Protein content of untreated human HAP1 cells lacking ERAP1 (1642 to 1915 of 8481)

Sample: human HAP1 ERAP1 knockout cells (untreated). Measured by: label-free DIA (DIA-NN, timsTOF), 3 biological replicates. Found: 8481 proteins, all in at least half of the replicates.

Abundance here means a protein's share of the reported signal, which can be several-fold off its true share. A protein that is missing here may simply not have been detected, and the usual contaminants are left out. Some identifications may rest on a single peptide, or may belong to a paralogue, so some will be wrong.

Nestin (NES): 120 ppm; Transportin-2 (TNPO2): 120 ppm; Tetratricopeptide repeat protein 1 (TTC1): 120 ppm; Protein phosphatase 3 catalytic subunit alpha (PPP3CA): 120 ppm; Tropomodulin-3 (TMOD3): 120 ppm; Protein O-GlcNAcase (OGA): 120 ppm; SWI/SNF-related matrix-associated actin-dependent regulator of chromatin subfamily B member 1 (SMARCB1): 120 ppm; Transmembrane protein 126A (TMEM126A): 120 ppm; Mitochondrial dicarboxylate carrier (SLC25A10): 120 ppm; Chromobox protein homolog 5 (CBX5): 120 ppm; Protein PBDC1 (PBDC1): 120 ppm; U4/U6.U5 tri-snRNP-associated protein 1 (SART1): 120 ppm; Chromobox protein homolog 1 (CBX1): 120 ppm; Serine/threonine-protein kinase PLK4 (PLK4): 120 ppm.
Dehydrogenase/reductase SDR family member 6 (BDH2): 120 ppm; Tyrosine-protein kinase FRK (FRK): 120 ppm; Acylglycerol kinase, mitochondrial (AGK): 120 ppm; Integrin-linked kinase-associated serine/threonine phosphatase 2C (ILKAP): 120 ppm; Dual specificity mitogen-activated protein kinase kinase 2 (MAP2K2): 120 ppm; Hepatoma-derived growth factor-related protein 2 (HDGFL2): 120 ppm; Flotillin-1 (FLOT1): 120 ppm; Perilipin-3 (PLIN3): 120 ppm; STE20/SPS1-related proline-alanine-rich protein kinase (STK39): 120 ppm; Nucleolar transcription factor 1 (UBTF): 120 ppm; Serine/threonine-protein kinase N1 (PKN1): 120 ppm; Desmoglein-2 (DSG2): 120 ppm; Replication factor C subunit 3 (RFC3): 120 ppm; V-type proton ATPase subunit H (ATP6V1H): 120 ppm.
BOS complex subunit NOMO1 (NOMO1): 120 ppm; ATP-dependent DNA helicase Q1 (RECQL): 120 ppm; C-terminal-binding protein 2 (CTBP2): 120 ppm; Cytotoxic granule associated RNA binding protein TIA1 (TIA1): 120 ppm; Glutathione synthetase (GSS): 120 ppm; RNA helicase aquarius (AQR): 120 ppm; Cyclin-dependent kinase 11B (CDK11B): 120 ppm; Exportin-7 (XPO7): 120 ppm; Threonine--tRNA ligase, mitochondrial (TARS2): 120 ppm; Protein LLP homolog (LLPH): 120 ppm; Rab GTPase-binding effector protein 1 (RABEP1): 120 ppm; Polynucleotide 5'-hydroxyl-kinase NOL9 (NOL9): 120 ppm; Alpha-ketoglutarate-dependent dioxygenase FTO (FTO): 120 ppm; Alanine--tRNA ligase, mitochondrial (AARS2): 120 ppm.
NEDD8-activating enzyme E1 regulatory subunit (NAE1): 120 ppm; Dimethyladenosine transferase (DIMT1): 120 ppm; Sorting nexin-3 (SNX3): 120 ppm; Protein SON (SON): 120 ppm; U3 small nucleolar RNA-associated protein 4 homolog (UTP4): 120 ppm; Uridine-cytidine kinase-like 1 (UCKL1): 120 ppm; Cilia- and flagella-associated protein 20 (CFAP20): 120 ppm; DDB1- and CUL4-associated factor 13 (DCAF13): 120 ppm; Succinate--CoA ligase [ADP-forming] subunit beta, mitochondrial (SUCLA2): 120 ppm; High mobility group nucleosome-binding domain-containing protein 5 (HMGN5): 120 ppm; U2 small nuclear ribonucleoprotein B'' (SNRPB2): 120 ppm; Protein phosphatase 1 regulatory subunit 7 (PPP1R7): 120 ppm; eEF1A lysine and N-terminal methyltransferase (METTL13): 120 ppm; Cleavage and polyadenylation specificity factor subunit 1 (CPSF1): 120 ppm.
Equilibrative nucleoside transporter 1 (SLC29A1): 120 ppm; RRP15-like protein (RRP15): 120 ppm; Etoposide-induced protein 2.4 homolog (EI24): 120 ppm; U3 small nucleolar ribonucleoprotein protein IMP4 (IMP4): 120 ppm; ADP-ribosylation factor 6 (ARF6): 120 ppm; Cleavage and polyadenylation specificity factor subunit 2 (CPSF2): 120 ppm; Transmembrane 9 superfamily member 2 (TM9SF2): 120 ppm; FAST kinase domain-containing protein 4 (TBRG4): 120 ppm; Copper transport protein ATOX1 (ATOX1): 120 ppm; Vesicle-trafficking protein SEC22b (SEC22B): 120 ppm; Phosphoglucomutase-1 (PGM1): 120 ppm; Cohesin subunit SA-2 (STAG2): 120 ppm; Procollagen galactosyltransferase 1 (COLGALT1): 120 ppm; DNA polymerase alpha catalytic subunit (POLA1): 120 ppm.
Cytochrome b5 type B (CYB5B): 120 ppm; THO complex subunit 3 (THOC3): 120 ppm; Acyl-coenzyme A thioesterase 9, mitochondrial (ACOT9): 120 ppm; 5'(3')-deoxyribonucleotidase, cytosolic type (NT5C): 120 ppm; Ribonuclease H2 subunit C (RNASEH2C): 120 ppm; pre-mRNA 3' end processing protein WDR33 (WDR33): 120 ppm; NEDD8-activating enzyme E1 catalytic subunit (UBA3): 120 ppm; Cullin-3 (CUL3): 120 ppm; Glycerol-3-phosphate phosphatase (PGP): 120 ppm; Importin-11 (IPO11): 120 ppm; E3 ubiquitin-protein ligase RING1 (RING1): 120 ppm; TRPM8 channel-associated factor 1 (TCAF1): 120 ppm; Transcriptional regulator ATRX (ATRX): 120 ppm; Prefoldin subunit 5 (PFDN5): 120 ppm.
GDP-L-fucose synthase (GFUS): 120 ppm; Peroxisomal acyl-coenzyme A oxidase 1 (ACOX1): 120 ppm; DnaJ homolog subfamily B member 11 (DNAJB11): 120 ppm; Phosducin-like protein 3 (PDCL3): 120 ppm; Ras-related protein Rab-8A (RAB8A): 120 ppm; A-kinase anchor protein 17A (AKAP17A): 120 ppm; 26S proteasome non-ATPase regulatory subunit 9 (PSMD9): 120 ppm; Inositol-tetrakisphosphate 1-kinase (ITPK1): 120 ppm; Protein transport protein Sec61 subunit alpha isoform 1 (SEC61A1): 120 ppm; Synaptophysin-like protein 1 (SYPL1): 120 ppm; Immunity-related GTPase family Q protein (IRGQ): 120 ppm; Coilin (COIL): 120 ppm; Nucleoporin p58/p45 (NUP58): 120 ppm; Band 4.1-like protein 3 (EPB41L3): 120 ppm.
Probable ATP-dependent RNA helicase DDX41 (DDX41): 120 ppm; Protein ELYS (AHCTF1): 120 ppm; Kremen protein 2 (KREMEN2): 120 ppm; Sorting and assembly machinery component 50 homolog (SAMM50): 120 ppm; Tubulin alpha-1A chain (TUBA1A): 120 ppm; Uridine-cytidine kinase 2 (UCK2): 120 ppm; Something about silencing protein 10 (UTP3): 120 ppm; Xaa-Pro aminopeptidase 3 (XPNPEP3): 120 ppm; LRP chaperone MESD (MESD): 120 ppm; Guanine nucleotide-binding protein subunit alpha-13 (GNA13): 120 ppm; CDGSH iron-sulfur domain-containing protein 1 (CISD1): 120 ppm; GTPase-activating protein and VPS9 domain-containing protein 1 (GAPVD1): 120 ppm; Midasin (MDN1): 120 ppm; Calcium/calmodulin-dependent protein kinase type II subunit delta (CAMK2D): 120 ppm.
Deoxycytidine kinase (DCK): 120 ppm; Phosphoacetylglucosamine mutase (PGM3): 120 ppm; Protein kish-A (TMEM167A): 120 ppm; Multifunctional procollagen lysine hydroxylase and glycosyltransferase LH3 (PLOD3): 120 ppm; NADH dehydrogenase [ubiquinone] 1 beta subcomplex subunit 11, mitochondrial (NDUFB11): 120 ppm; Eukaryotic translation initiation factor 4 gamma 3 (EIF4G3): 120 ppm; Ras-associated and pleckstrin homology domains-containing protein 1 (RAPH1): 120 ppm; Thimet oligopeptidase (THOP1): 120 ppm; Monocarboxylate transporter 1 (SLC16A1): 120 ppm; Quinone oxidoreductase (CRYZ): 120 ppm; Protein kinase C and casein kinase substrate in neurons protein 2 (PACSIN2): 120 ppm; Septin-8 (SEPTIN8): 120 ppm; Mitotic spindle assembly checkpoint protein MAD2A (MAD2L1): 120 ppm; Protein flightless-1 homolog (FLII): 120 ppm.
Oxysterol-binding protein 1 (OSBP): 120 ppm; Transducin-like enhancer protein 3 (TLE3): 120 ppm; Phosphatase and actin regulator 4 (PHACTR4): 120 ppm; Apoptosis regulator BAX (BAX): 120 ppm; Protein SDA1 homolog (SDAD1): 120 ppm; ER membrane protein complex subunit 8 (EMC8): 120 ppm; G1/S-specific cyclin-D2 (CCND2): 120 ppm; NADPH:adrenodoxin oxidoreductase, mitochondrial (FDXR): 120 ppm; Rho guanine nucleotide exchange factor 1 (ARHGEF1): 120 ppm; Myotrophin (MTPN): 120 ppm; (E3-independent) E2 ubiquitin-conjugating enzyme (UBE2O): 120 ppm; Myosin light chain 3 (MYL3): 120 ppm; Dynamin-3 (DNM3): 120 ppm; Cyclin-dependent kinase 2 (CDK2): 120 ppm.
3-hydroxyisobutyryl-CoA hydrolase, mitochondrial (HIBCH): 120 ppm; Tudor-interacting repair regulator protein (NUDT16L1): 110 ppm; Sorting nexin-17 (SNX17): 110 ppm; Zinc finger CCHC domain-containing protein 8 (ZCCHC8): 110 ppm; Cleavage stimulation factor subunit 2 (CSTF2): 110 ppm; Nuclear receptor coactivator 5 (NCOA5): 110 ppm; Exosome complex component CSL4 (EXOSC1): 110 ppm; Echinoderm microtubule-associated protein-like 6 (EML6): 110 ppm; Glypican-3 (GPC3): 110 ppm; Endothelial protein C receptor (PROCR): 110 ppm; Transcription and mRNA export factor ENY2 (ENY2): 110 ppm; Importin-8 (IPO8): 110 ppm; ADP-ribosylation factor GTPase-activating protein 2 (ARFGAP2): 110 ppm; Uridine 5'-monophosphate synthase (UMPS): 110 ppm.
Protein phosphatase 1 regulatory subunit 12A (PPP1R12A): 110 ppm; Copine-1 (CPNE1): 110 ppm; Ras-related GTP-binding protein A (RRAGA): 110 ppm; Fermitin family homolog 2 (FERMT2): 110 ppm; Protein pelota homolog (PELO): 110 ppm; Syntaxin-7 (STX7): 110 ppm; Gametocyte-specific factor 1 (GTSF1): 110 ppm; RNA-binding protein 26 (RBM26): 110 ppm; Leucine-rich repeat flightless-interacting protein 1 (LRRFIP1): 110 ppm; Translation initiation factor eIF2B subunit delta (EIF2B4): 110 ppm; ATP synthase mitochondrial F1 complex assembly factor 1 (ATPAF1): 110 ppm; Transcriptional regulator QRICH1 (QRICH1): 110 ppm; Small ribosomal subunit protein mS31 (MRPS31): 110 ppm; E3 ubiquitin-protein ligase BRE1B (RNF40): 110 ppm.
Putative lipid scramblase CLPTM1 (CLPTM1): 110 ppm; YLP motif-containing protein 1 (YLPM1): 110 ppm; Ras-related protein Rab-13 (RAB13): 110 ppm; Unconventional myosin-Ib (MYO1B): 110 ppm; Fibronectin (FN1): 110 ppm; Glycogen phosphorylase, brain form (PYGB): 110 ppm; Probable ATP-dependent RNA helicase DDX20 (DDX20): 110 ppm; Serine/threonine-protein phosphatase PP1-gamma catalytic subunit (PPP1CC): 110 ppm; Alpha-taxilin (TXLNA): 110 ppm; U6 snRNA-associated Sm-like protein LSm7 (LSM7): 110 ppm; SWI/SNF-related matrix-associated actin-dependent regulator of chromatin subfamily A member 1 (SMARCA1): 110 ppm; Succinate-semialdehyde dehydrogenase, mitochondrial (ALDH5A1): 110 ppm; 2',5'-phosphodiesterase 12 (PDE12): 110 ppm; Thioredoxin domain-containing protein 9 (TXNDC9): 110 ppm.
Methionine aminopeptidase 1 (METAP1): 110 ppm; ADP-ribosylation factor-like protein 2 (ARL2): 110 ppm; Sphingomyelin phosphodiesterase 4 (SMPD4): 110 ppm; Estradiol 17-beta-dehydrogenase 11 (HSD17B11): 110 ppm; Exosome complex component RRP4 (EXOSC2): 110 ppm; Golgi-specific brefeldin A-resistance guanine nucleotide exchange factor 1 (GBF1): 110 ppm; BTB/POZ domain-containing protein KCTD15 (KCTD15): 110 ppm; Protein Red (IK): 110 ppm; Tripeptidyl-peptidase 2 (TPP2): 110 ppm; Focal adhesion kinase 1 (PTK2): 110 ppm; Signal recognition particle receptor subunit alpha (SRPRA): 110 ppm; CDGSH iron-sulfur domain-containing protein 2 (CISD2): 110 ppm; Importin subunit alpha-5 (KPNA1): 110 ppm; Ubiquitin-like modifier-activating enzyme 5 (UBA5): 110 ppm.
Large ribosomal subunit protein uL24m (MRPL24): 110 ppm; 2-hydroxyacyl-CoA lyase 2 (ILVBL): 110 ppm; Vitamin K epoxide reductase complex subunit 1 (VKORC1): 110 ppm; Small ribosomal subunit protein mS27 (MRPS27): 110 ppm; Nucleolar GTP-binding protein 2 (GNL2): 110 ppm; Small ribosomal subunit protein uS3m (MRPS24): 110 ppm; Disks large-associated protein 5 (DLGAP5): 110 ppm; Rab-like protein 6 (RABL6): 110 ppm; Developmental pluripotency-associated protein 4 (DPPA4): 110 ppm; Inactive tyrosine-protein kinase 7 (PTK7): 110 ppm; Hepatocyte growth factor-regulated tyrosine kinase substrate (HGS): 110 ppm; Borealin (CDCA8): 110 ppm; G-patch domain and KOW motifs-containing protein (GPKOW): 110 ppm; Proteasomal ATPase-associated factor 1 (PAAF1): 110 ppm.
RNA demethylase ALKBH5 (ALKBH5): 110 ppm; Endoplasmic reticulum-Golgi intermediate compartment protein 1 (ERGIC1): 110 ppm; Insulin-like growth factor 2 mRNA-binding protein 2 (IGF2BP2): 110 ppm; NADH dehydrogenase [ubiquinone] 1 alpha subcomplex subunit 2 (NDUFA2): 110 ppm; Methylmalonyl-CoA mutase, mitochondrial (MMUT): 110 ppm; Nucleoporin NUP188 (NUP188): 110 ppm; Transmembrane emp24 domain-containing protein 4 (TMED4): 110 ppm; Pyruvate dehydrogenase protein X component, mitochondrial (PDHX): 110 ppm; Creatine kinase U-type, mitochondrial (CKMT1A): 110 ppm; HEAT repeat-containing protein 1 (HEATR1): 110 ppm; Nucleolar protein 14 (NOP14): 110 ppm; Pre-mRNA-processing factor 17 (CDC40): 110 ppm; Small ribosomal subunit protein bS16m (MRPS16): 110 ppm; ADP-ribosylation factor-like protein 3 (ARL3): 110 ppm.
Acyl-coenzyme A thioesterase MBLAC2 (MBLAC2): 110 ppm; Serine/threonine-protein phosphatase 1 regulatory subunit 10 (PPP1R10): 110 ppm; Tumor protein D52 (TPD52): 110 ppm; Carboxymethylenebutenolidase homolog (CMBL): 110 ppm; Replication factor C subunit 1 (RFC1): 110 ppm; Metallothionein-1E (MT1E): 110 ppm; Tyrosine-protein phosphatase non-receptor type 11 (PTPN11): 110 ppm; Glutamine amidotransferase-like class 1 domain-containing protein 1 (GATD1): 110 ppm; Guanine nucleotide-binding protein-like 1 (GNL1): 110 ppm; Delta(3,5)-Delta(2,4)-dienoyl-CoA isomerase, mitochondrial (ECH1): 110 ppm; Elongin-B (ELOB): 110 ppm; Bromodomain adjacent to zinc finger domain protein 1A (BAZ1A): 110 ppm; SEC23-interacting protein (SEC23IP): 110 ppm; Esterase OVCA2 (OVCA2): 110 ppm.
Prenylcysteine oxidase 1 (PCYOX1): 110 ppm; EF-hand domain-containing protein D2 (EFHD2): 110 ppm; Syntenin-1 (SDCBP): 110 ppm; Mitochondrial import inner membrane translocase subunit TIM50 (TIMM50): 110 ppm; Malectin (MLEC): 110 ppm; Annexin A11 (ANXA11): 110 ppm; Arf-GAP domain and FG repeat-containing protein 1 (AGFG1): 110 ppm; Exosome complex component MTR3 (EXOSC6): 110 ppm; DNA polymerase alpha subunit B (POLA2): 110 ppm; Gamma-glutamyl hydrolase (GGH): 110 ppm; Influenza virus NS1A-binding protein (IVNS1ABP): 110 ppm; Ribonuclease H2 subunit A (RNASEH2A): 110 ppm; Chromosome-associated kinesin KIF4A (KIF4A): 110 ppm; Mitochondrial fission process protein 1 (MTFP1): 110 ppm.
SWI/SNF-related matrix-associated actin-dependent regulator of chromatin subfamily D member 1 (SMARCD1): 110 ppm; Tetratricopeptide repeat protein 28 (TTC28): 110 ppm; Exosome complex component RRP45 (EXOSC9): 110 ppm; NF-kappa-B-repressing factor (NKRF): 110 ppm; Cyclin-A2 (CCNA2): 110 ppm; CWF19-like protein 1 (CWF19L1): 110 ppm; Pseudouridylate synthase 7 homolog (PUS7): 110 ppm; Pseudouridylate synthase 1 homolog (PUS1): 110 ppm; Histone acetyltransferase KAT8 (KAT8): 110 ppm; Nuclear pore complex protein Nup153 (NUP153): 110 ppm; High mobility group nucleosome-binding domain-containing protein 4 (HMGN4): 110 ppm; Ubiquitin conjugation factor E4 B (UBE4B): 110 ppm; Basal cell adhesion molecule (BCAM): 110 ppm; PRKC apoptosis WT1 regulator protein (PAWR): 110 ppm.
Nuclear ubiquitous casein and cyclin-dependent kinase substrate 1 (NUCKS1): 110 ppm; Glycogenin-1 (GYG1): 110 ppm; THO complex subunit 2 (THOC2): 110 ppm; Beta-adrenergic receptor kinase 1 (GRK2): 110 ppm; Endoplasmic reticulum resident protein 44 (ERP44): 110 ppm; BRI3-binding protein (BRI3BP): 110 ppm; Proteolipid protein 2 (PLP2): 110 ppm; Endoribonuclease LACTB2 (LACTB2): 110 ppm.